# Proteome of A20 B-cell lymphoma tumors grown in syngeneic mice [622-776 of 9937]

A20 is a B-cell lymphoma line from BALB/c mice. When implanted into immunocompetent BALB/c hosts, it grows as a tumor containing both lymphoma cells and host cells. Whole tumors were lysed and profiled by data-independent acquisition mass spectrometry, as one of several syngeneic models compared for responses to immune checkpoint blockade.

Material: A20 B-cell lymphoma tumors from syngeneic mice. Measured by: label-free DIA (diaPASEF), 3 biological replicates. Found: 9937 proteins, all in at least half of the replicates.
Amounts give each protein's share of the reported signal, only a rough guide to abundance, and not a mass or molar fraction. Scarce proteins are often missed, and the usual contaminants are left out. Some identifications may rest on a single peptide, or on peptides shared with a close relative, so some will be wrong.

| Rank | Gene | Accession | Protein | Amount (ppm) |
| --- | --- | --- | --- | --- |
| 622 | Pdhb | Q9D051 | Pyruvate dehydrogenase E1 component subunit beta, mitochondrial | 310 |
| 623 | Sec61g | P60060 | Protein transport protein Sec61 subunit gamma | 310 |
| 624 | Ehd3 | Q9QXY6 | EH domain-containing protein 3 | 310 |
| 625 | Eral1 | Q9CZU4 | GTPase Era, mitochondrial | 310 |
| 626 | Suclg1 | Q9WUM5 | Succinate--CoA ligase [ADP/GDP-forming] subunit alpha, mitochondrial | 310 |
| 627 | Apex1 | P28352 | DNA repair nuclease/redox regulator APEX1 | 310 |
| 628 | Tpm2 | P58774 | Tropomyosin beta chain | 310 |
| 629 | Ddb1 | Q3U1J4 | DNA damage-binding protein 1 | 310 |
| 630 | Gmps | Q3THK7 | GMP synthase [glutamine-hydrolyzing] | 310 |
| 631 | Dnajb11 | Q99KV1 | DnaJ homolog subfamily B member 11 | 310 |
| 632 | Puf60 | Q3UEB3 | Poly(U)-binding-splicing factor PUF60 | 310 |
| 633 | Sacm1l | Q9EP69 | Phosphatidylinositol-3-phosphatase SAC1 | 310 |
| 634 | Qars1 | Q8BML9 | Glutamine--tRNA ligase | 310 |
| 635 | Sbno1 | Q689Z5 | Protein strawberry notch homolog 1 | 310 |
| 636 | G3bp1 | P97855 | Ras GTPase-activating protein-binding protein 1 | 310 |
| 637 | Anxa1 | P10107 | Annexin A1 | 310 |
| 638 | Copb1 | Q9JIF7 | Coatomer subunit beta | 300 |
| 639 | Rangap1 | P46061 | Ran GTPase-activating protein 1 | 300 |
| 640 | Vapa | Q9WV55 | Vesicle-associated membrane protein-associated protein A | 300 |
| 641 | Nsun2 | Q1HFZ0 | RNA cytosine C(5)-methyltransferase NSUN2 | 300 |
| 642 | Csk | P41241 | Tyrosine-protein kinase CSK | 300 |
| 643 | Samhd1 | Q60710 | Deoxynucleoside triphosphate triphosphohydrolase SAMHD1 | 300 |
| 644 | Eif4h | Q9WUK2 | Eukaryotic translation initiation factor 4H | 300 |
| 645 | Crebzf | Q91ZR3 | CREB/ATF bZIP transcription factor | 300 |
| 646 | Nolc1 | E9Q5C9 | Nucleolar and coiled-body phosphoprotein 1 | 300 |
| 647 | Erp44 | Q9D1Q6 | Endoplasmic reticulum resident protein 44 | 300 |
| 648 | Tars1 | Q9D0R2 | Threonine--tRNA ligase 1, cytoplasmic | 300 |
| 649 | Prmt5 | Q8CIG8 | Protein arginine N-methyltransferase 5 | 300 |
| 650 | Pycr1 | Q922W5 | Pyrroline-5-carboxylate reductase 1, mitochondrial | 300 |
| 651 | Sarnp | Q9D1J3 | SAP domain-containing ribonucleoprotein | 300 |
| 652 | Lars1 | Q8BMJ2 | Leucine--tRNA ligase, cytoplasmic | 300 |
| 653 | Acot2 | Q9QYR9 | Acyl-coenzyme A thioesterase 2, mitochondrial | 300 |
| 654 | Cyb5r3 | Q9DCN2 | NADH-cytochrome b5 reductase 3 | 300 |
| 655 | Tuba3a | P05214 | Tubulin alpha-3 chain | 300 |
| 656 | Kpna2 | P52293 | Importin subunit alpha-1 | 300 |
| 657 | Tpm1 | P58771 | Tropomyosin alpha-1 chain | 300 |
| 658 | Cbx3 | P23198 | Chromobox protein homolog 3 | 290 |
| 659 | Mcm3 | P25206 | DNA replication licensing factor MCM3 | 290 |
| 660 | Dkc1 | Q9ESX5 | H/ACA ribonucleoprotein complex subunit DKC1 | 290 |
| 661 | Magoh/Magohb | P61327 | Protein mago nashi homolog | 290 |
| 662 | Psmc1 | P62192 | 26S proteasome regulatory subunit 4 | 290 |
| 663 | Hcls1 | P49710 | Hematopoietic lineage cell-specific protein | 290 |
| 664 | Dhfr | P00375 | Dihydrofolate reductase | 290 |
| 665 | Ssrp1 | Q08943 | FACT complex subunit SSRP1 | 290 |
| 666 | Rpl21 | O09167 | Large ribosomal subunit protein eL21 | 290 |
| 667 | Tm9sf2 | P58021 | Transmembrane 9 superfamily member 2 | 290 |
| 668 | Ddx24 | Q9ESV0 | ATP-dependent RNA helicase DDX24 | 290 |
| 669 | Uchl3 | Q9JKB1 | Ubiquitin carboxyl-terminal hydrolase isozyme L3 | 290 |
| 670 | Fabp3 | P11404 | Fatty acid-binding protein, heart | 290 |
| 671 | Radil | Q69Z89 | Ras-associating and dilute domain-containing protein | 290 |
| 672 | Pdcd11 | Q6NS46 | Protein RRP5 homolog | 290 |
| 673 | Smarcc1 | P97496 | SWI/SNF complex subunit SMARCC1 | 290 |
| 674 | Tap1 | P21958 | Antigen peptide transporter 1 | 280 |
| 675 | Ero1a | Q8R180 | ERO1-like protein alpha | 280 |
| 676 | Rhog | P84096 | Rho-related GTP-binding protein RhoG | 280 |
| 677 | Mapk1 | P63085 | Mitogen-activated protein kinase 1 | 280 |
| 678 | Slc25a11 | Q9CR62 | Mitochondrial 2-oxoglutarate/malate carrier protein | 280 |
| 679 | Impdh2 | P24547 | Inosine-5'-monophosphate dehydrogenase 2 | 280 |
| 680 | Nmral1 | Q8K2T1 | NmrA-like family domain-containing protein 1 | 280 |
| 681 | Anp32e | P97822 | Acidic leucine-rich nuclear phosphoprotein 32 family member E | 280 |
| 682 | Glrx3 | Q9CQM9 | Glutaredoxin-3 | 280 |
| 683 | Mtch2 | Q791V5 | Mitochondrial carrier homolog 2 | 280 |
| 684 | Eif3f | Q9DCH4 | Eukaryotic translation initiation factor 3 subunit F | 280 |
| 685 | Cdk1 | P11440 | Cyclin-dependent kinase 1 | 280 |
| 686 | Csnk2a1 | Q60737 | Casein kinase II subunit alpha | 280 |
| 687 | Usp14 | Q9JMA1 | Ubiquitin carboxyl-terminal hydrolase 14 | 280 |
| 688 | Uqcrb | Q9D855 | Cytochrome b-c1 complex subunit 7 | 280 |
| 689 | Atp6v1a | P50516 | V-type proton ATPase catalytic subunit A | 280 |
| 690 | Mcm5 | P49718 | DNA replication licensing factor MCM5 | 280 |
| 691 | Farsb | Q9WUA2 | Phenylalanine--tRNA ligase beta subunit | 280 |
| 692 | Tpm4 | Q6IRU2 | Tropomyosin alpha-4 chain | 280 |
| 693 | Blvrb | Q923D2 | Flavin reductase (NADPH) | 280 |
| 694 | Mrto4 | Q9D0I8 | mRNA turnover protein 4 homolog | 280 |
| 695 | Atp6v1b2 | P62814 | V-type proton ATPase subunit B, brain isoform | 280 |
| 696 | Tpp2 | Q64514 | Tripeptidyl-peptidase 2 | 280 |
| 697 | Spcs3 | Q6ZWQ7 | Signal peptidase complex subunit 3 | 270 |
| 698 | Faf2 | Q3TDN2 | FAS-associated factor 2 | 270 |
| 699 | Ndufb5 | Q9CQH3 | NADH dehydrogenase [ubiquinone] 1 beta subcomplex subunit 5, mitochondrial | 270 |
| 700 | Ddx6 | P54823 | Probable ATP-dependent RNA helicase DDX6 | 270 |
| 701 | Psmb3 | Q9R1P1 | Proteasome subunit beta type-3 | 270 |
| 702 | Rpl29 | P47915 | Large ribosomal subunit protein eL29 | 270 |
| 703 | Ndufa2 | Q9CQ75 | NADH dehydrogenase [ubiquinone] 1 alpha subcomplex subunit 2 | 270 |
| 704 | Ube2l3 | P68037 | Ubiquitin-conjugating enzyme E2 L3 | 270 |
| 705 | Ndufv1 | Q91YT0 | NADH dehydrogenase [ubiquinone] flavoprotein 1, mitochondrial | 270 |
| 706 | Slc25a12 | Q8BH59 | Electrogenic aspartate/glutamate antiporter SLC25A12, mitochondrial | 270 |
| 707 | Srsf5 | O35326 | Serine/arginine-rich splicing factor 5 | 270 |
| 708 | Rab1b | Q9D1G1 | Ras-related protein Rab-1B | 270 |
| 709 | Get3 | O54984 | ATPase GET3 | 270 |
| 710 | Impa1 | O55023 | Inositol monophosphatase 1 | 270 |
| 711 | Arcn1 | Q5XJY5 | Coatomer subunit delta | 270 |
| 712 | Acp1 | Q9D358 | Low molecular weight phosphotyrosine protein phosphatase | 270 |
| 713 | Pds5a | Q6A026 | Sister chromatid cohesion protein PDS5 homolog A | 270 |
| 714 | Sf3a1 | Q8K4Z5 | Splicing factor 3A subunit 1 | 270 |
| 715 | Eif3h | Q91WK2 | Eukaryotic translation initiation factor 3 subunit H | 270 |
| 716 | Pdcd5 | P56812 | Programmed cell death protein 5 | 270 |
| 717 | Me2 | Q99KE1 | NAD-dependent malic enzyme, mitochondrial | 270 |
| 718 | Sgpl1 | Q8R0X7 | Sphingosine-1-phosphate lyase 1 | 270 |
| 719 | Cmpk1 | Q9DBP5 | UMP-CMP kinase | 270 |
| 720 | Fis1 | Q9CQ92 | Mitochondrial fission 1 protein | 270 |
| 721 | Rnh1 | Q91VI7 | Ribonuclease inhibitor | 270 |
| 722 | Actl6a | Q9Z2N8 | Actin-like protein 6A | 260 |
| 723 | Capg | P24452 | Macrophage-capping protein | 260 |
| 724 | Ube2m | P61082 | NEDD8-conjugating enzyme Ubc12 | 260 |
| 725 | Nedd4 | P46935 | E3 ubiquitin-protein ligase NEDD4 | 260 |
| 726 | Tomm20 | Q9DCC8 | Mitochondrial import receptor subunit TOM20 homolog | 260 |
| 727 | Ipo7 | Q9EPL8 | Importin-7 | 260 |
| 728 | Gna13 | P27601 | Guanine nucleotide-binding protein subunit alpha-13 | 260 |
| 729 | Psmb10 | O35955 | Proteasome subunit beta type-10 | 260 |
| 730 | Noc3l | Q8VI84 | Nucleolar complex protein 3 homolog | 260 |
| 731 | Chchd3 | Q9CRB9 | MICOS complex subunit Mic19 | 260 |
| 732 | Ptbp3 | Q8BHD7 | Polypyrimidine tract-binding protein 3 | 260 |
| 733 | Eif3e | P60229 | Eukaryotic translation initiation factor 3 subunit E | 260 |
| 734 | Arpc3 | Q9JM76 | Actin-related protein 2/3 complex subunit 3 | 260 |
| 735 | Ybx3 | Q9JKB3 | Y-box-binding protein 3 | 260 |
| 736 | Sh3bgrl3 | Q91VW3 | SH3 domain-binding glutamic acid-rich-like protein 3 | 260 |
| 737 | Nup155 | Q99P88 | Nuclear pore complex protein Nup155 | 260 |
| 738 | Rrs1 | Q9CYH6 | Ribosome biogenesis regulatory protein homolog | 260 |
| 739 | Psmd7 | P26516 | 26S proteasome non-ATPase regulatory subunit 7 | 260 |
| 740 | Atp5mj | P56379 | ATP synthase F(0) complex subunit j, mitochondrial | 260 |
| 741 | Arpc5 | Q9CPW4 | Actin-related protein 2/3 complex subunit 5 | 260 |
| 742 | Irf8 | P23611 | Interferon regulatory factor 8 | 260 |
| 743 | Fabp5 | Q05816 | Fatty acid-binding protein 5 | 250 |
| 744 | Smu1 | Q3UKJ7 | WD40 repeat-containing protein SMU1 | 250 |
| 745 | Esyt1 | Q3U7R1 | Extended synaptotagmin-1 | 250 |
| 746 | Mcm2 | P97310 | DNA replication licensing factor MCM2 | 250 |
| 747 | Hars1 | Q61035 | Histidine--tRNA ligase, cytoplasmic | 250 |
| 748 | Copb2 | O55029 | Coatomer subunit beta' | 250 |
| 749 | Sri | Q6P069 | Sorcin | 250 |
| 750 | Tpt1 | P63028 | Translationally-controlled tumor protein | 250 |
| 751 | Abcf1 | Q6P542 | ATP-binding cassette sub-family F member 1 | 250 |
| 752 | Pitrm1 | Q8K411 | Presequence protease, mitochondrial | 250 |
| 753 | Fermt3 | Q8K1B8 | Fermitin family homolog 3 | 250 |
| 754 | Dctpp1 | Q9QY93 | dCTP pyrophosphatase 1 | 250 |
| 755 | Cad | B2RQC6 | Multifunctional protein CAD | 250 |
| 756 | Samm50 | Q8BGH2 | Sorting and assembly machinery component 50 homolog | 250 |
| 757 | Epb41l2 | O70318 | Band 4.1-like protein 2 | 250 |
| 758 | Il4i1 | O09046 | L-amino-acid oxidase | 250 |
| 759 | Sptan1 | P16546 | Spectrin alpha chain, non-erythrocytic 1 | 250 |
| 760 | Cat | P24270 | Catalase | 250 |
| 761 | Macroh2a1 | Q9QZQ8 | Core histone macro-H2A.1 | 250 |
| 762 | Lmna | P48678 | Prelamin-A/C | 250 |
| 763 | Ppm1g | Q61074 | Protein phosphatase 1G | 250 |
| 764 | Isyna1 | Q9JHU9 | Inositol-3-phosphate synthase 1 | 250 |
| 765 | Nup98 | Q6PFD9 | Nuclear pore complex protein Nup98-Nup96 | 250 |
| 766 | Selenoi | Q80TA1 | Ethanolaminephosphotransferase 1 | 250 |
| 767 | Ndufc2 | Q9CQ54 | NADH dehydrogenase [ubiquinone] 1 subunit C2 | 250 |
| 768 | Eif3a | P23116 | Eukaryotic translation initiation factor 3 subunit A | 250 |
| 769 | Pmpca | Q9DC61 | Mitochondrial-processing peptidase subunit alpha | 250 |
| 770 | Tmem33 | Q9CR67 | Transmembrane protein 33 | 250 |
| 771 | Gde1 | Q9JL56 | Glycerophosphodiester phosphodiesterase 1 | 250 |
| 772 | Acsf2 | Q8VCW8 | Medium-chain acyl-CoA ligase ACSF2, mitochondrial | 250 |
| 773 | Mtatp8 | P03930 | ATP synthase F(0) complex subunit 8 | 250 |
| 774 | Rad23b | P54728 | UV excision repair protein RAD23 homolog B | 250 |
| 775 | Nudt21 | Q9CQF3 | Cleavage and polyadenylation specificity factor subunit 5 | 250 |
| 776 | Ctsz | Q9WUU7 | Cathepsin Z | 250 |